**Rattus norvegicus Sphingomyelin phosphodiesterase 3 (Smpd3)**

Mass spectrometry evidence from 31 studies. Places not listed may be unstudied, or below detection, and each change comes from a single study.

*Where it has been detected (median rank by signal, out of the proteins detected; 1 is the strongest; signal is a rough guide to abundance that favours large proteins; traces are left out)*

  nucleus accumbens [rank 960 of 5900 (2 studies, 280 to 1600)]
  frontal cortex [rank 1400 of 6700 (1 study)]
  INS-1 cells [rank 1300 of 5000 (1 study)]
  lateral septum [rank 1400 of 3800 (1 study)]
  RCS cells [rank 1300 of 3400 (1 study)]
  INS-1 832/13 cells [rank 1400 of 3200 (1 study)]
  cerebral cortex [rank 1900 of 3900 (1 study)]
  cortical neurons [rank 2100 of 4700 (1 study)]
  medial amygdala [rank 2200 of 4500 (1 study)]
  neurointermediate lobe of pituitary [rank 2800 of 7400 (2 studies, 2700 to 2900)]
  neocortex [rank 1900 of 3300 (1 study)]
  hippocampus [rank 2300 of 4800 (7 studies, 1400 to 3100)]
  spinal cord [rank 2900 of 6200 (3 studies, 2100 to 3500)]
  brain [rank 2200 of 3300 (5 studies, 940 to 2900)]
  medial prefrontal cortex [rank 2600 of 4500 (1 study)]
  cultured neuronal cells [rank 3500 of 6300 (1 study)]
  cerebellum molecular layer [rank 3500 of 5100 (1 study)]
  INS-1E cells [rank 5400 of 10000 (1 study)]

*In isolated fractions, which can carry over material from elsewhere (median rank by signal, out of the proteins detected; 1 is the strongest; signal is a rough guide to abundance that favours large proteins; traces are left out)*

  frontal cortex, synaptosomes [rank 970 of 6700 (1 study)]

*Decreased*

  thapsigargin 200 nM (24 h) vs untreated — rat INS-1E insulinoma cells — 1.4× (n=2)

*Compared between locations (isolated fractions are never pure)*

  cytoplasm vs total lysate — Rattus norvegicus INS-1E cells — 13× lower (n=3)
  membrane fraction vs total lysate — Rattus norvegicus INS-1E cells — 2.2× lower (n=3)